## Krt33b, Keratin, type I cuticular Ha3-II in Mus musculus [Q61897]

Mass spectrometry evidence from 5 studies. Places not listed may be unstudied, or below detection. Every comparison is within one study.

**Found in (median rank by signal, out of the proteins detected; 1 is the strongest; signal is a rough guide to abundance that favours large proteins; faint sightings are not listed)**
- forepaw  #130 of 3500 (1 study)
- skin  #520 of 5400 (2 studies, 32 to 1000)
- saliva  #1200 of 2700 (1 study)

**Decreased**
- imiquimod with vehicle gel vs vehicle gel only [back skin of adult mice]: quantified only in vehicle control (n=6)